Small molecules identified in coffee (Coffea) by LC-MS/MS

Coffee samples were extracted in ethanol and analysed by reversed-phase liquid chromatography with positive-mode tandem mass spectrometry. Compounds were named by matching fragment spectra to reference libraries. Coffee beans are rich in caffeic acid derivatives, and roasting produces further compounds such as cyclic dipeptides (diketopiperazines).

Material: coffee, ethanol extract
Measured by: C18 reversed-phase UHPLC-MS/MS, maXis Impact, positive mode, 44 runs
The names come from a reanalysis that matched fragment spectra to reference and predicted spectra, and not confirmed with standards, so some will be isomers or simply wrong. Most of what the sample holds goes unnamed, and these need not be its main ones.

N-Caffeoyltryptophan: identified in 36 of 44 runs; Caffeoylcholine: identified in 24 of 44 runs; 3,4-Dimethoxycinnamic acid: identified in 23 of 44 runs; N-Acetyltryptophan: identified in 6 of 44 runs; cyclo(Tyr-Pro): identified in 4 of 44 runs; Theobromine: identified in 4 of 44 runs.

Caffeic acid conjugates lead the list, namely N-caffeoyltryptophan and caffeoylcholine, together with 3,4-dimethoxycinnamic acid. The cyclic dipeptide cyclo(Tyr-Pro) is of the kind formed from proteins during roasting.